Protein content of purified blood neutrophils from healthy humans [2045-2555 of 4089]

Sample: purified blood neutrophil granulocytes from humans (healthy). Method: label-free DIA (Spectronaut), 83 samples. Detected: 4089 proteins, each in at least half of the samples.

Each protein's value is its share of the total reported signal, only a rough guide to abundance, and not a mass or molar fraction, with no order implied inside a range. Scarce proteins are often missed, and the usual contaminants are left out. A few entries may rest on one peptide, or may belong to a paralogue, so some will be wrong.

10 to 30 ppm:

| Gene | Accession |
| --- | --- |
| A1BG | P04217 |
| AARS1 | P49588 |
| ABAT | P80404 |
| ABCF1 | Q8NE71 |
| ABHD10 | Q9NUJ1 |
| ABHD16A | O95870 |
| ACO1 | P21399 |
| ACOT9 | Q9Y305 |
| ACP2 | P11117 |
| ACSL4 | O60488 |
| ADAMTS10 | Q9H324 |
| ADAR | P55265 |
| ADGRE3 | Q9BY15 |
| ADPRS | Q9NX46 |
| AGA | P20933 |
| AGAP2 | Q99490 |
| AGO4 | Q9HCK5 |
| AGPAT1 | Q99943 |
| AGPS | O00116 |
| AHSA1 | O95433 |
| AIMP1 | Q12904 |
| AKT1 | P31749 |
| AKT2 | P31751 |
| ALDH6A1 | Q02252 |
| ALG2 | Q9H553 |
| ALG5 | Q9Y673 |
| ALPL | P05186 |
| AMDHD2 | Q9Y303 |
| ANKRD28 | O15084 |
| AP1G2 | O75843 |
| AP2S1 | P53680 |
| ARAP3 | Q8WWN8 |
| ARHGAP17 | Q68EM7 |
| ARHGAP27 | Q6ZUM4 |
| ARHGEF26 | Q96DR7 |
| ARHGEF7 | Q14155 |
| ARL11 | Q969Q4 |
| ARL3 | P36405 |
| ARL6IP1 | Q15041 |
| ARPC1A | Q92747 |
| ARRDC1 | Q8N5I2 |
| ASRGL1 | Q7L266 |
| ATAD3A | Q9NVI7 |
| ATP11B | Q9Y2G3 |
| ATP2B4 | P23634 |
| ATP5MK | Q96IX5 |
| ATP6AP2 | O75787 |
| ATP6V1F | Q16864 |
| ATP6V1H | Q9UI12 |
| BAG6 | P46379 |
| BCL7C | Q8WUZ0 |
| BDH1 | Q02338 |
| BORCS6 | Q96GS4 |
| BORCS8 | Q96FH0 |
| BRI3BP | Q8WY22 |
| BRK1 | Q8WUW1 |
| BTF3L4 | Q96K17 |
| BUB3 | O43684 |
| BZW2 | Q9Y6E2 |
| C11orf68 | Q9H3H3 |
| C16orf54 | Q6UWD8 |
| C3 | P01024 |
| C8orf48 | Q96LL4 |
| CACYBP | Q9HB71 |
| CARS1 | P49589 |
| CASP4 | P49662 |
| CBFB | Q13951 |
| CCDC22 | O60826 |
| CCDC38 | Q502W7 |
| CCDC66 | A2RUB6 |
| CD14 | P08571 |
| CD300LF | Q8TDQ1 |
| CD48 | P09326 |
| CD58 | P19256 |
| CD81 | P60033 |
| CD82 | P27701 |
| CDC40 | O60508 |
| CDC73 | Q6P1J9 |
| CDK2 | P24941 |
| CERT1 | Q9Y5P4 |
| CFD | P00746 |
| CGGBP1 | Q9UFW8 |
| CHMP1A | Q9HD42 |
| CHMP6 | Q96FZ7 |
| CHTOP | Q9Y3Y2 |
| CIAO1 | O76071 |
| CIB1 | Q99828 |
| CLASP1 | Q7Z460 |
| CLEC4E | Q9ULY5 |
| CLEC5A | Q9NY25 |
| CLINT1 | Q14677 |
| CLPTM1L | Q96KA5 |
| CLU | P10909 |
| CMAS | Q8NFW8 |
| CMIP | Q8IY22 |
| CMTM6 | Q9NX76 |
| CNPY2 | Q9Y2B0 |
| COLGALT1 | Q8NBJ5 |
| COMMD10 | Q9Y6G5 |
| COMMD6 | Q7Z4G1 |
| COPS3 | Q9UNS2 |
| COPS5 | Q92905 |
| COPS7B | Q9H9Q2 |
| COPS8 | Q99627 |
| CORO2A | Q92828 |
| COX6C | P09669 |
| CPQ | Q9Y646 |
| CPSF2 | Q9P2I0 |
| CPSF6 | Q16630 |
| CPSF7 | Q8N684 |
| CRBN | Q96SW2 |
| CREB1 | P16220 |
| CRKL | P46109 |
| CRYBG1 | Q9Y4K1 |
| CSNK2A2 | P19784 |
| CTBP1 | Q13363 |
| CTPS2 | Q9NRF8 |
| CUL2 | Q13617 |
| CUL4B | Q13620 |
| CWF19L1 | Q69YN2 |
| CYB5B | O43169 |
| DAPK2 | Q9UIK4 |
| DBI | P07108 |
| DCUN1D1 | Q96GG9 |
| DCXR | Q7Z4W1 |
| DDAH2 | O95865 |
| DDRGK1 | Q96HY6 |
| DDX19B | Q9UMR2 |
| DDX42 | Q86XP3 |
| DDX46 | Q7L014 |
| DENND10 | Q8TCE6 |
| DENND1B | Q6P3S1 |
| DENND1C | Q8IV53 |
| DENND4B | O75064 |
| DERPC | P0CG12 |
| DKC1 | O60832 |
| DNAAF5 | Q86Y56 |
| DNAJB1 | P25685 |
| DNAJC3 | Q13217 |
| DNAJC5 | Q9H3Z4 |
| DPYD | Q12882 |
| DRAP1 | Q14919 |
| DRG1 | Q9Y295 |
| DSTN | P60981 |
| EBP | Q15125 |
| ECHDC1 | Q9NTX5 |
| ECHS1 | P30084 |
| ECI1 | P42126 |
| ECPAS | Q5VYK3 |
| EEF1E1 | O43324 |
| EFHC2 | Q5JST6 |
| EHD4 | Q9H223 |
| EIF1AX | P47813 |
| EIF2B5 | Q13144 |
| EIF3D | O15371 |
| EIF3H | O15372 |
| EIF3L | Q9Y262 |
| EIF4A2 | Q14240 |
| EIF4E | P06730 |
| EMSY | Q7Z589 |
| EPRS1 | P07814 |
| ERBIN | Q96RT1 |
| ERI3 | O43414 |
| ERLEC1 | Q96DZ1 |
| ERLIN1 | O75477 |
| ESYT2 | A0FGR8 |
| F11R | Q9Y624 |
| FAM107B | Q9H098 |
| FAM186B | Q8IYM0 |
| FARP2 | O94887 |
| FBP2 | O00757 |
| FGF14 | Q92915 |
| FGL2 | Q14314 |
| FIS1 | Q9Y3D6 |
| FKBP5 | Q13451 |
| FN3KRP | Q9HA64 |
| FNTB | P49356 |
| FPGT | O14772 |
| FRG1 | Q14331 |
| FRY | Q5TBA9 |
| GABARAP | O95166 |
| GALM | Q96C23 |
| GATD3 | P0DPI2 |
| GBA1 | P04062 |
| GBP1 | P32455 |
| GBP2 | P32456 |
| GCN1 | Q92616 |
| GHITM | Q9H3K2 |
| GLMN | Q92990 |
| GLTP | Q9NZD2 |
| GLUL | P15104 |
| GMPS | P49915 |
| GOLGA7 | Q7Z5G4 |
| GORASP2 | Q9H8Y8 |
| GPAA1 | O43292 |
| GPR141 | Q7Z602 |
| GPS1 | Q13098 |
| GPX1 | P07203 |
| GPX7 | Q96SL4 |
| GRHPR | Q9UBQ7 |
| GRK7 | Q8WTQ7 |
| GTF2B | Q00403 |
| GUK1 | Q16774 |
| HAGH | Q16775 |
| HDDC2 | Q7Z4H3 |
| HECTD4 | Q9Y4D8 |
| HIDE1 | A8MVS5 |
| HIKESHI | Q53FT3 |
| HMGA1 | P17096 |
| HMGCL | P35914 |
| IARS2 | Q9NSE4 |
| IFIT2 | P09913 |
| IGHM | P01871 |
| IGHV3-13 | P01766 |
| IGLL5 | B9A064 |
| INAFM1 | C9JVW0 |
| INHBA | P08476 |
| IPMK | Q8NFU5 |
| IRAG2 | Q12912 |
| IRAK4 | Q9NWZ3 |
| ITGA9 | Q13797 |
| ITGAL | P20701 |
| ITSN2 | Q9NZM3 |
| IVD | P26440 |
| JAK1 | P23458 |
| JAML | Q86YT9 |
| JPT1 | Q9UK76 |
| KIAA1549L | Q6ZVL6 |
| KIF13B | Q9NQT8 |
| KIF1B | O60333 |
| KPNA3 | O00505 |
| LACTB | P83111 |
| LAIR1 | Q6GTX8 |
| LARS1 | Q9P2J5 |
| LGALS3BP | Q08380 |
| LHPP | Q9H008 |
| LIG3 | P49916 |
| LONP1 | P36776 |
| LRRC40 | Q9H9A6 |
| LRRC47 | Q8N1G4 |
| LRRFIP1 | Q32MZ4 |
| MANBA | O00462 |
| MAP2K4 | P45985 |
| MAP3K3 | Q99759 |
| MARCHF5 | Q9NX47 |
| MARCKS | P29966 |
| MBOAT2 | Q6ZWT7 |
| MBP | P02686 |
| MCTP2 | Q6DN12 |
| MDP1 | Q86V88 |
| MEMO1 | Q9Y316 |
| MLKL | Q8NB16 |
| MPG | P29372 |
| MRGBP | Q9NV56 |
| MROH1 | Q8NDA8 |
| MRPS16 | Q9Y3D3 |
| MTCP1 | P56278 |
| MTOR | P42345 |
| MVK | Q03426 |
| MX2 | P20592 |
| MYO5A | Q9Y4I1 |
| NAE1 | Q13564 |
| NAGA | P17050 |
| NAPG | Q99747 |
| NBAS | A2RRP1 |
| NCOA5 | Q9HCD5 |
| NDRG1 | Q92597 |
| NDUFA5 | Q16718 |
| NDUFB10 | O96000 |
| NDUFS1 | P28331 |
| NDUFS2 | O75306 |
| NDUFS3 | O75489 |
| NDUFS7 | O75251 |
| NDUFV1 | P49821 |
| NECAP1 | Q8NC96 |
| NEDD4L | Q96PU5 |
| NELFB | Q8WX92 |
| NELFCD | Q8IXH7 |
| NHLRC2 | Q8NBF2 |
| NLRX1 | Q86UT6 |
| NOP56 | O00567 |
| NPTN | Q9Y639 |
| NRF1 | Q16656 |
| NUCB1 | Q02818 |
| NUDT16 | Q96DE0 |
| NUDT2 | P50583 |
| NUDT21 | O43809 |
| NUDT4 | Q9NZJ9 |
| NUP107 | P57740 |
| NUP205 | Q92621 |
| NUP210 | Q8TEM1 |
| NUP88 | Q99567 |
| NUP98 | P52948 |
| OGFRL1 | Q5TC84 |
| OSBPL1A | Q9BXW6 |
| OTUD6B | Q8N6M0 |
| OVCA2 | Q8WZ82 |
| PARP4 | Q9UKK3 |
| PBDC1 | Q9BVG4 |
| PCDHA9 | Q9Y5H5 |
| PCYOX1 | Q9UHG3 |
| PDCD5 | O14737 |
| PDK3 | Q15120 |
| PDLIM2 | Q96JY6 |
| PDS5B | Q9NTI5 |
| PECR | Q9BY49 |
| PEPD | P12955 |
| PFDN1 | O60925 |
| PFDN2 | Q9UHV9 |
| PFKP | Q01813 |
| PFN3 | P60673 |
| PGRMC1 | O00264 |
| PHGDH | O43175 |
| PHKG2 | P15735 |
| PHLDB1 | Q86UU1 |
| PHOSPHO1 | Q8TCT1 |
| PIGS | Q96S52 |
| PIK3AP1 | Q6ZUJ8 |
| PIK3CB | P42338 |
| PIN1 | Q13526 |
| PIN4 | Q9Y237 |
| PIP4P1 | Q86T03 |
| PIPSL | A2A3N6 |
| PLCB3 | Q01970 |
| PLD1 | Q13393 |
| PNKP | Q96T60 |
| PNPLA2 | Q96AD5 |
| POLR2A | P24928 |
| POLR2B | P30876 |
| PPIL3 | Q9H2H8 |
| PPP1R3D | O95685 |
| PPP4C | P60510 |
| PPP5C | P53041 |
| PPP6R1 | Q9UPN7 |
| PPP6R3 | Q5H9R7 |
| PREP | P48147 |
| PRG3 | Q9Y2Y8 |
| PRKAB1 | Q9Y478 |
| PRKACA | P17612 |
| PRKAR2A | P13861 |
| PRP4K | Q13523 |
| PRPF3 | O43395 |
| PRPF31 | Q8WWY3 |
| PRPF40A | O75400 |
| PRPS2 | P11908 |
| PSD4 | Q8NDX1 |
| PSEN1 | P49768 |
| PSMB10 | P40306 |
| PSMB7 | Q99436 |
| PSMF1 | Q92530 |
| PTMA | P06454 |
| PTPN11 | Q06124 |
| PTPRA | P18433 |
| PTRHD1 | Q6GMV3 |
| PURB | Q96QR8 |
| PXK | Q7Z7A4 |
| QNG1 | Q5T6V5 |
| RAB4B | P61018 |
| RALA | P11233 |
| RALGAPA2 | Q2PPJ7 |
| RALGAPB | Q86X10 |
| RASGRP2 | Q7LDG7 |
| RBM17 | Q96I25 |
| RBM4 | Q9BWF3 |
| RBM5 | P52756 |
| RBPJ | Q06330 |
| RER1 | O15258 |
| RFT1 | Q96AA3 |
| RHEB | Q15382 |
| RHOF | Q9HBH0 |
| RHOT1 | Q8IXI2 |
| RHOT2 | Q8IXI1 |
| RIC8A | Q9NPQ8 |
| RIGI | O95786 |
| RINL | Q6ZS11 |
| RMDN1 | Q96DB5 |
| RNASEH2A | O75792 |
| RNASEL | Q05823 |
| RNF213 | Q63HN8 |
| RPA2 | P15927 |
| RPL11 | P62913 |
| RPL18A | Q02543 |
| RPL28 | P46779 |
| RPL32 | P62910 |
| RPL38 | P63173 |
| RPS15 | P62841 |
| RPS24 | P62847 |
| RPS27A | P62979 |
| RPS6KA1 | Q15418 |
| RPS6KA5 | O75582 |
| RRAGC | Q9HB90 |
| RRAGD | Q9NQL2 |
| SAG | P10523 |
| SAMHD1 | Q9Y3Z3 |
| SAMM50 | Q9Y512 |
| SCAMP4 | Q969E2 |
| SCYL2 | Q6P3W7 |
| SEC61B | P60468 |
| SEC63 | Q9UGP8 |
| SELENOF | O60613 |
| SEMA4A | Q9H3S1 |
| SEPHS1 | P49903 |
| SEPTIN2 | Q15019 |
| SETX | Q7Z333 |
| SF3A1 | Q15459 |
| SGTA | O43765 |
| SH2D3C | Q8N5H7 |
| SH3GLB2 | Q9NR46 |
| SHKBP1 | Q8TBC3 |
| SHOC2 | Q9UQ13 |
| SKIC2 | Q15477 |
| SLC12A6 | Q9UHW9 |
| SLC25A10 | Q9UBX3 |
| SLC25A40 | Q8TBP6 |
| SLC2A5 | P22732 |
| SLC36A1 | Q7Z2H8 |
| SLC4A1AP | Q9BWU0 |
| SLCO4C1 | Q6ZQN7 |
| SMAD2 | Q15796 |
| SMARCA5 | O60264 |
| SMS | P52788 |
| SNAP29 | O95721 |
| SNRPC | P09234 |
| SNX18 | Q96RF0 |
| SORD | Q00796 |
| SOS2 | Q07890 |
| SOWAHD | A6NJG2 |
| SP100 | P23497 |
| SPATA4 | Q8NEY3 |
| SPG21 | Q9NZD8 |
| SRM | P19623 |
| SRPK2 | P78362 |
| SRRM1 | Q8IYB3 |
| SRRM2 | Q9UQ35 |
| SRSF9 | Q13242 |
| SSX2IP | Q9Y2D8 |
| STAM2 | O75886 |
| STK17B | O94768 |
| STK38L | Q9Y2H1 |
| STOML2 | Q9UJZ1 |
| STRAP | Q9Y3F4 |
| STX8 | Q9UNK0 |
| STYX | Q8WUJ0 |
| SUCLA2 | Q9P2R7 |
| SUCLG1 | P53597 |
| SUCLG2 | Q96I99 |
| SUPT4H1 | P63272 |
| SVIL | O95425 |
| TAF15 | Q92804 |
| TBC1D2 | Q9BYX2 |
| TBC1D22A | Q8WUA7 |
| TBC1D5 | Q92609 |
| TFAM | Q00059 |
| TFG | Q92734 |
| TIMM13 | Q9Y5L4 |
| TIMM50 | Q3ZCQ8 |
| TM6SF1 | Q9BZW5 |
| TM7SF3 | Q9NS93 |
| TM9SF2 | Q99805 |
| TM9SF3 | Q9HD45 |
| TMBIM1 | Q969X1 |
| TMED4 | Q7Z7H5 |
| TMED8 | Q6PL24 |
| TMEM11 | P17152 |
| TMEM43 | Q9BTV4 |
| TOMM70 | O94826 |
| TOR1A | O14656 |
| TOR2A | Q5JU69 |
| TP53RK | Q96S44 |
| TPP2 | P29144 |
| TRA2A | Q13595 |
| TRA2B | P62995 |
| TSC22D4 | Q9Y3Q8 |
| TSG101 | Q99816 |
| TST | Q16762 |
| TTR | P02766 |
| TUBG1 | P23258 |
| TUT7 | Q5VYS8 |
| TXNRD1 | Q16881 |
| UBE2A | P49459 |
| UBE2B | P63146 |
| UBE2R2 | Q712K3 |
| UBL5 | Q9BZL1 |
| UBR4 | Q5T4S7 |
| UFL1 | O94874 |
| UMPS | P11172 |
| UQCRH | P07919 |
| USP24 | Q9UPU5 |
| USP4 | Q13107 |
| USP9Y | O00507 |
| VAMP3 | Q15836 |
| VARS1 | P26640 |
| VAV3 | Q9UKW4 |
| VKORC1L1 | Q8N0U8 |
| VPS26C | O14972 |
| VPS33A | Q96AX1 |
| VPS35L | Q7Z3J2 |
| VPS36 | Q86VN1 |
| VPS39 | Q96JC1 |
| VSIR | Q9H7M9 |
| WASHC4 | Q2M389 |
| WDFY4 | Q6ZS81 |
| WDR82 | Q6UXN9 |
| XPO6 | Q96QU8 |
| XRCC1 | P18887 |
| XRN2 | Q9H0D6 |
| YOD1 | Q5VVQ6 |
| YY1 | P25490 |
| ZMPSTE24 | O75844 |
| ZRANB2 | O95218 |
| ZZEF1 | O43149 |